## RBAK (RB-associated KRAB zinc finger protein) in Homo sapiens

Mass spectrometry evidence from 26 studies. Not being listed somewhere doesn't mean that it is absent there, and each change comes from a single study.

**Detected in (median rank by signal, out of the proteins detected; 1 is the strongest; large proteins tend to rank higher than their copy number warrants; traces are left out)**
• A549 cells (Homo sapiens with Influenza A virus) — no. 4400 of 8800 (2 studies, 4000 to 4900)
• K562 cells — no. 4600 of 7500 (2 studies, 4500 to 4600)
• 22Rv1 cells — no. 4700 of 7300 (1 study)
• induced pluripotent stem cells — no. 5400 of 8000 (1 study)
• SK-MEL-28 cells — no. 6600 of 11000 (1 study)
• NCI-H660 cells — no. 6500 of 9500 (1 study)

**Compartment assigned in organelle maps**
• nucleus — NCI-H1975 cells, NCI-H2009 cells, HEK293 cells
• high-density nucleosol, including ribosome — HCC827 cells, NCI-H322 cells

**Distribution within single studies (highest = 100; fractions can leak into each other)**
• SK-BR-3 cells 100, MCF7 cells 97, HCC70 cells 81, HCC1187 cells 67, down to HCC1954 cells 54
• MCF7 cells 100, CAL-51 cells 82, HCC1419 cells 66, BT-20 cells 63, down to HCC38 cells 36
• SUM185PE cells 100, HCC1937 cells 83, MDA-MB-468 cells 69, MDA-MB-453 cells 68, down to MDA-MB-231 cells 45
• HPB-ALL cells 100, RCH-ACV cells 66, A3 cells 65, REH cells 64, down to MOLT-3 cells 20

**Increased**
• gefitinib-resistant HCC827/GR vs parental HCC827 [human HCC827 lung adenocarcinoma cells]: quantified only in GR resistant (n=3)
• MG132 vs DMSO in complete medium [human HEK293T cells]: 1.7× (n=4)
• squamous cell carcinoma vs adenocarcinoma [early-stage non-small cell lung cancer tumours]: 1.4× (n=32)
• large cell neuroendocrine carcinoma vs adenocarcinoma [early-stage non-small cell lung cancer tumours]: 1.3× (n=10)
• acidic pH 6.4 vs pH 7.4, both in hypoxia [human SW1222 colorectal cancer cells]: 1.6× (n=3)

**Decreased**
• induced hepatocytes vs iPSCs, both control [induced hepatocytes differentiated from human iPSCs in culture vs human induced pluripotent stem cells]: 1.9× (n=5)
• differentiation for 10 days vs undifferentiated, wild type [human SH-SY5Y neuroblastoma cells]: 1.6× (n=3)

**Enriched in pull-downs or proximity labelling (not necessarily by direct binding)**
• MBD3-3xFLAG pull-down vs untagged control pull-down [anti-FLAG pull-downs from nuclear extract of human induced pluripotent stem cells]: quantified only in MBD3-FLAG (n=3)
• His6-Max pull-down vs His6-GFP control pull-down [His6-tagged bait pull-downs on m-IMAC columns from human MCF-7 cell lysate]: 3.4× (n=3, technical repeats)
• C/EBPα p42-BirA vs BirA alone [neutravidin pull-downs of biotinylated proteins from human NB4 cells expressing BirA ligase]: 7.1× (n=8)
• C/EBPα p30-BirA vs BirA alone [neutravidin pull-downs of biotinylated proteins from human NB4 cells expressing BirA ligase]: 5.6× (n=4)
• EZH2 ProtA-TurboID vs IgG control, after DMSO [human NCI-H69 small cell lung cancer cells]: 2.3× (n=3)
• RNF4-TULIP2 pull-down vs RNF4-TULIP2-ΔGG pull-down [Ni-NTA pull-downs of RNF4-TULIP2 constructs from human U2OS cells]: 21× (n=2)

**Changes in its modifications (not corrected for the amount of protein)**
• S78 phosphorylation (Q9NYW8): long-term estrogen-deprived (LTED) vs parental, both serum-starved and unstimulated [human MCF7 breast cancer cells]: 4.2× lower (n=3)